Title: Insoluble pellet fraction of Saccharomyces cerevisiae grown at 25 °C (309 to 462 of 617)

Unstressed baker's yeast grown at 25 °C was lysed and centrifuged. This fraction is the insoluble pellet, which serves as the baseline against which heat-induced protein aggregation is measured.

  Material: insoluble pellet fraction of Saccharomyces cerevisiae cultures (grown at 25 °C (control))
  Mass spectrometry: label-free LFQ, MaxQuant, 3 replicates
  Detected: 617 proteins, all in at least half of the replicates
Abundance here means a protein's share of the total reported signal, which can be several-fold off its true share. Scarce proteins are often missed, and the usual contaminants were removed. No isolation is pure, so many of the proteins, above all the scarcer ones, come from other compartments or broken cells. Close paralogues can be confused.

  ASN1 (Asparagine synthetase [glutamine-hydrolyzing] 1) | 180 ppm
  MES1 (Methionine--tRNA ligase, cytoplasmic) | 180 ppm, usual location: cytoplasm
  SUI2 (Eukaryotic translation initiation factor 2 subunit alpha) | 180 ppm, usual location: cytoplasm and cytosol
  PMI40 (Mannose-6-phosphate isomerase) | 180 ppm, usual location: cytoplasm
  SAC6 (Fimbrin) | 180 ppm
  LYP1 (Lysine-specific permease) | 180 ppm, usual location: membrane
  PAP2 (Poly(A) RNA polymerase protein 2) | 180 ppm, usual location: nucleus
  ARB1 (ABC transporter ATP-binding protein ARB1) | 170 ppm, usual location: cytoplasm and nucleus
  FRS2 (Phenylalanine--tRNA ligase alpha subunit) | 170 ppm, seen in 2 of 3, usual location: cytoplasm
  RPC40 (DNA-directed RNA polymerases I and III subunit RPAC1) | 170 ppm, seen in 2 of 3, usual location: nucleus and nucleolus
  PIN3 ([PSI+] inducibility protein 3) | 170 ppm, usual location: cytoplasm and nucleus
  ILV2 (Acetolactate synthase catalytic subunit, mitochondrial) | 170 ppm, seen in 2 of 3, usual location: mitochondrion
  GLN1 (Glutamine synthetase) | 170 ppm, seen in 2 of 3, usual location: cytoplasm
  RNA1 (Ran GTPase-activating protein 1) | 170 ppm, seen in 2 of 3, usual location: cytoplasm
  TIF34 (Eukaryotic translation initiation factor 3 subunit I) | 170 ppm, seen in 2 of 3, usual location: cytoplasm
  SHM2 (Serine hydroxymethyltransferase, cytosolic) | 170 ppm, usual location: cytoplasm
  TUB1 (Tubulin alpha-1 chain) | 170 ppm, seen in 2 of 3, usual location: cytoplasm and cytoskeleton
  SPE3 (Spermidine synthase SPE3) | 170 ppm
  ASN2 (Asparagine synthetase [glutamine-hydrolyzing] 2) | 170 ppm
  FRD1 (Fumarate reductase 1) | 160 ppm, usual location: cytoplasm
  NTF2 (Nuclear transport factor 2) | 160 ppm, usual location: cytoplasm
  NUP192 (Nucleoporin NUP192) | 160 ppm, usual location: nucleus and nuclear pore complex
  RPF1 (Ribosome production factor 1) | 160 ppm, usual location: nucleus and nucleolus
  CCT8 (T-complex protein 1 subunit theta) | 150 ppm, usual location: cytoplasm
  GAR1 (H/ACA ribonucleoprotein complex subunit GAR1) | 150 ppm, seen in 2 of 3, usual location: nucleus and nucleolus
  SRV2 (Adenylyl cyclase-associated protein) | 150 ppm, usual location: cytoplasm and cytoskeleton
  RPS25A/RPS25B (Small ribosomal subunit protein eS25A) | 150 ppm, usual location: cytoplasm
  AZR1 (Azole resistance protein 1) | 150 ppm, usual location: cell membrane
  TUB2 (Tubulin beta chain) | 150 ppm, usual location: cytoplasm and cytoskeleton
  STI1 (Heat shock protein STI1) | 150 ppm, usual location: cytoplasm
  ZPR1 (Zinc finger chaperone ZPR1) | 150 ppm, seen in 2 of 3, usual location: cytoplasm and nucleus
  NUM1 (Nuclear migration protein NUM1) | 150 ppm, usual location: bud tip
  USO1 (Intracellular protein transport protein USO1) | 150 ppm, seen in 2 of 3, usual location: cytoplasm and cytoskeleton
  HAS1 (ATP-dependent RNA helicase HAS1) | 150 ppm, usual location: nucleus and nucleolus
  RPN3 (26S proteasome regulatory subunit RPN3) | 150 ppm
  YDR341C (Arginine--tRNA ligase, cytoplasmic) | 150 ppm, usual location: cytoplasm and cytosol
  SNU13 (13 kDa ribonucleoprotein-associated protein) | 150 ppm, usual location: nucleus and nucleolus
  TIF3 (Eukaryotic translation initiation factor 4B) | 140 ppm
  ERG27 (3-keto-steroid reductase ERG27) | 140 ppm, usual location: endoplasmic reticulum and lipid droplet
  LPD1 (Dihydrolipoyl dehydrogenase, mitochondrial) | 140 ppm, usual location: mitochondrion
  GFA1 (Glutamine--fructose-6-phosphate aminotransferase [isomerizing]) | 140 ppm, seen in 2 of 3
  RAS2 (Ras-like protein 2) | 140 ppm, usual location: cell membrane
  THS1 (Threonine--tRNA ligase, cytoplasmic) | 140 ppm, seen in 2 of 3, usual location: cytoplasm
  EMC1 (ER membrane protein complex subunit 1) | 140 ppm, usual location: endoplasmic reticulum
  MAK21 (Ribosome biogenesis protein MAK21) | 140 ppm, seen in 2 of 3, usual location: nucleus and nucleolus
  YDJ1 (Mitochondrial protein import protein MAS5) | 140 ppm, usual location: cytoplasm and perinuclear region
  TYS1 (Tyrosine--tRNA ligase, cytoplasmic) | 140 ppm, seen in 2 of 3, usual location: cytoplasm and nucleus
  CPA2 (Carbamoyl phosphate synthase arginine-specific large chain) | 130 ppm, usual location: cytoplasm
  YPT31 (GTP-binding protein YPT31/YPT8) | 130 ppm, usual location: Golgi
  COP1 (Coatomer subunit alpha) | 130 ppm, seen in 2 of 3, usual location: cytoplasm and Golgi
  HRI1 (Protein HRI1) | 130 ppm, seen in 2 of 3, usual location: cytoplasm and nucleus
  YPT52 (GTP-binding protein YPT52) | 130 ppm, usual location: cell membrane and endoplasmic reticulum
  RIB4 (6,7-dimethyl-8-ribityllumazine synthase) | 130 ppm, seen in 2 of 3, usual location: mitochondrion
  YME2 (Mitochondrial escape protein 2) | 130 ppm, seen in 2 of 3, usual location: mitochondrion
  GCN20 (Protein GCN20) | 130 ppm, seen in 2 of 3
  OST3 (Dolichyl-diphosphooligosaccharide--protein glycosyltransferase subunit 3) | 130 ppm, usual location: endoplasmic reticulum
  GLT1 (Glutamate synthase [NADH]) | 130 ppm
  ACC1 (Acetyl-CoA carboxylase) | 130 ppm, usual location: cytoplasm and endoplasmic reticulum
  URA6 (Uridylate kinase) | 130 ppm, usual location: cytoplasm and nucleus
  TDH1 (Glyceraldehyde-3-phosphate dehydrogenase 1) | 130 ppm, usual location: cytoplasm
  FCY2 (Purine-cytosine permease FCY2) | 130 ppm, usual location: membrane
  USA1 (U1 SNP1-associating protein 1) | 120 ppm, usual location: endoplasmic reticulum
  RKM1 (Ribosomal lysine N-methyltransferase 1) | 120 ppm, usual location: cytoplasm and nucleus
  HXK1 (Hexokinase-1) | 120 ppm, seen in 2 of 3
  HSP10 (10 kDa heat shock protein, mitochondrial) | 120 ppm, usual location: mitochondrion
  SAM4 (Homocysteine S-methyltransferase 2) | 120 ppm, usual location: cytoplasm and nucleus
  ADH6 (NADP-dependent alcohol dehydrogenase 6) | 120 ppm, seen in 2 of 3, usual location: cytoplasm and nucleus
  NPT1 (Nicotinate phosphoribosyltransferase) | 120 ppm, usual location: cytoplasm and nucleus
  NAT1 (N-terminal acetyltransferase A complex subunit NAT1) | 120 ppm, usual location: cytoplasm
  TMA20 (Translation machinery-associated protein 20) | 110 ppm, seen in 2 of 3, usual location: cytoplasm
  SEC4 (Ras-related protein SEC4) | 110 ppm, usual location: cytoplasmic vesicle and secretory vesicle membrane
  TIF11 (Eukaryotic translation initiation factor 1A) | 110 ppm
  GLR1 (Glutathione reductase) | 110 ppm, usual location: cytoplasm and nucleus
  CWH41 (Mannosyl-oligosaccharide glucosidase) | 110 ppm, seen in 2 of 3, usual location: endoplasmic reticulum
  TIF4631 (Eukaryotic initiation factor 4F subunit p150) | 110 ppm, usual location: cytoplasm and p-body
  ZEO1 (Protein ZEO1) | 110 ppm, seen in 2 of 3, usual location: cell membrane
  TIF5 (Eukaryotic translation initiation factor 5) | 110 ppm
  TY1B-MR1 (Transposon Ty1-MR1 Gag-Pol polyprotein) | 110 ppm, usual location: cytoplasm and nucleus
  DYS1 (Deoxyhypusine synthase) | 110 ppm
  HCR1 (Eukaryotic translation initiation factor 3 subunit J) | 110 ppm, usual location: cytoplasm
  SPC42 (Spindle pole body component SPC42) | 110 ppm, usual location: nucleus and cytoplasm
  VTC2 (Vacuolar transporter chaperone complex subunit 2) | 100 ppm, seen in 2 of 3, usual location: vacuole and cytoplasm
  APL5 (AP-3 complex subunit delta) | 100 ppm, usual location: Golgi and cytoplasmic vesicle
  CCT7 (T-complex protein 1 subunit eta) | 100 ppm, seen in 2 of 3, usual location: cytoplasm
  SMF3 (Iron transporter SMF3) | 100 ppm, usual location: vacuole and endoplasmic reticulum
  YMR315W (Uncharacterized protein YMR315W) | 100 ppm
  BMH2 (Protein BMH2) | 100 ppm, usual location: cytoplasm and nucleus
  MBF1 (Multiprotein-bridging factor 1) | 100 ppm, usual location: cytoplasm and nucleus
  FRE1 (Ferric/cupric reductase transmembrane component 1) | 99 ppm, usual location: cell membrane
  CAM1 (Elongation factor 1-gamma 1) | 99 ppm, seen in 2 of 3, usual location: cytoplasm and nucleus
  FTR1 (Plasma membrane iron permease) | 99 ppm, usual location: membrane
  GVP36 (Protein GVP36) | 98 ppm, usual location: Golgi
  RKI1 (Ribose-5-phosphate isomerase) | 98 ppm, seen in 2 of 3
  CCT4 (T-complex protein 1 subunit delta) | 98 ppm, usual location: cytoplasm
  ARO1 (Pentafunctional AROM polypeptide) | 97 ppm, usual location: cytoplasm
  NIC96 (Nucleoporin NIC96) | 96 ppm, seen in 2 of 3, usual location: nucleus and nuclear pore complex
  XRN1 (5'-3' exoribonuclease 1) | 94 ppm, usual location: cytoplasm and perinuclear region
  TAF6 (SAGA complex/transcription factor TFIID complex subunit TAF6) | 94 ppm, seen in 2 of 3, usual location: nucleus and cytoplasm
  RPL6A (Large ribosomal subunit protein eL6A) | 93 ppm, usual location: cytoplasm
  YPR1 (Aldehyde reductase YPR1) | 91 ppm, seen in 2 of 3, usual location: cytoplasm
  SCS2 (Vesicle-associated membrane protein-associated protein SCS2) | 90 ppm, usual location: endoplasmic reticulum and nucleus
  GRX1 (Glutaredoxin-1) | 89 ppm, usual location: cytoplasm and nucleus
  CCT6 (T-complex protein 1 subunit zeta) | 89 ppm, seen in 2 of 3, usual location: cytoplasm
  GYL1 (Probable GTPase-activating protein GYL1) | 89 ppm, usual location: cytoplasm and bud
  ORM1 (Protein ORM1) | 88 ppm, seen in 2 of 3, usual location: endoplasmic reticulum
  FMP27 (Protein FMP27, mitochondrial) | 88 ppm, usual location: cell membrane and endoplasmic reticulum
  DBP3 (ATP-dependent RNA helicase DBP3) | 87 ppm, usual location: nucleus and nucleolus
  CAF20 (Cap-associated protein CAF20) | 85 ppm, seen in 2 of 3, usual location: cytoplasm
  REE1 (Regulation of enolase protein 1) | 85 ppm, seen in 2 of 3, usual location: cytoplasm
  DAP2 (Dipeptidyl aminopeptidase B) | 85 ppm, seen in 2 of 3, usual location: vacuole
  IFA38 (Very-long-chain 3-oxoacyl-CoA reductase) | 84 ppm, usual location: endoplasmic reticulum
  RSP5 (E3 ubiquitin-protein ligase RSP5) | 84 ppm, seen in 2 of 3, usual location: cytoplasm and nucleus
  RPT3 (26S proteasome regulatory subunit 6B homolog) | 84 ppm, seen in 2 of 3, usual location: cytoplasm and nucleus
  YRA1 (RNA annealing protein YRA1) | 84 ppm, usual location: nucleus
  CAF16 (CCR4-associated factor 16) | 83 ppm, usual location: cytoplasm and nucleus
  RAD23 (UV excision repair protein RAD23) | 83 ppm, seen in 2 of 3, usual location: nucleus and cytoplasm
  RPT2 (26S proteasome regulatory subunit 4 homolog) | 83 ppm, usual location: cytoplasm and nucleus
  SPA2 (Protein SPA2) | 83 ppm, usual location: cell tip
  YPL225W (Protein PBDC1 homolog) | 83 ppm, usual location: cytoplasm
  ARF2 (ADP-ribosylation factor 2) | 82 ppm, seen in 2 of 3, usual location: Golgi
  CCS1 (Superoxide dismutase 1 copper chaperone) | 81 ppm, seen in 2 of 3, usual location: cytoplasm and mitochondrion
  YMR099C (Glucose-6-phosphate 1-epimerase) | 80 ppm, seen in 2 of 3
  CDC39 (General negative regulator of transcription subunit 1) | 80 ppm, usual location: cytoplasm and nucleus
  YAR1 (Ankyrin repeat-containing protein YAR1) | 79 ppm
  YTA12 (Mitochondrial inner membrane m-AAA protease component YTA12) | 79 ppm, usual location: mitochondrion
  RPN6 (26S proteasome regulatory subunit RPN6) | 78 ppm
  ZRC1 (Vacuolar zinc transporter ZRC1) | 78 ppm, usual location: vacuole
  YPK2 (Serine/threonine-protein kinase YPK2/YKR2) | 78 ppm, usual location: cytoplasm
  RET2 (Coatomer subunit delta) | 77 ppm, seen in 2 of 3, usual location: cytoplasm and Golgi
  CAR2 (Ornithine aminotransferase) | 77 ppm, usual location: cytoplasm
  HCH1 (Hsp90 co-chaperone HCH1) | 76 ppm, usual location: cytoplasm and nucleus
  ERG20 (Farnesyl pyrophosphate synthase) | 76 ppm, seen in 2 of 3
  MYO4 (Myosin-4) | 76 ppm, seen in 2 of 3, usual location: bud
  DBP2 (ATP-dependent RNA helicase DBP2) | 75 ppm, usual location: cytoplasm and nucleus
  SHM1 (Serine hydroxymethyltransferase, mitochondrial) | 75 ppm, seen in 2 of 3, usual location: mitochondrion
  RLI1 (Translation initiation factor RLI1) | 74 ppm, usual location: cytoplasm and nucleus
  YET3 (Endoplasmic reticulum transmembrane protein 3) | 74 ppm, usual location: endoplasmic reticulum
  TUF1 (Elongation factor Tu, mitochondrial) | 74 ppm, seen in 2 of 3, usual location: mitochondrion
  NOP1 (rRNA 2'-O-methyltransferase fibrillarin) | 74 ppm, usual location: nucleus and nucleolus
  FET4 (Low-affinity Fe(2+) transport protein) | 74 ppm, usual location: membrane
  PRT1 (Eukaryotic translation initiation factor 3 subunit B) | 73 ppm, usual location: cytoplasm
  SRP1 (Importin subunit alpha) | 73 ppm, usual location: cytoplasm and perinuclear region
  APT1 (Adenine phosphoribosyltransferase 1) | 72 ppm, seen in 2 of 3, usual location: cytoplasm and nucleus
  TCB2 (Tricalbin-2) | 72 ppm, usual location: cell membrane and endoplasmic reticulum
  FAA1 (Long-chain-fatty-acid--CoA ligase 1) | 71 ppm, seen in 2 of 3, usual location: lipid droplet and cell membrane
  MSH3 (DNA mismatch repair protein MSH3) | 70 ppm, seen in 2 of 3, usual location: nucleus
  CCT5 (T-complex protein 1 subunit epsilon) | 70 ppm, usual location: cytoplasm
  NUP188 (Nucleoporin NUP188) | 70 ppm, seen in 2 of 3, usual location: nucleus and nuclear pore complex
  MPP10 (U3 small nucleolar RNA-associated protein MPP10) | 69 ppm, seen in 2 of 3, usual location: nucleus and nucleolus
  HIS4 (Histidine biosynthesis trifunctional protein) | 69 ppm, seen in 2 of 3
  PEP4 (Saccharopepsin) | 69 ppm, seen in 2 of 3, usual location: vacuole
  HAM1 (Inosine triphosphate pyrophosphatase) | 69 ppm, seen in 2 of 3, usual location: cytoplasm and nucleus
  RRP5 (rRNA biogenesis protein RRP5) | 68 ppm, usual location: nucleus and nucleolus
  HRP1 (Nuclear polyadenylated RNA-binding protein 4) | 68 ppm, seen in 2 of 3, usual location: cytoplasm and nucleus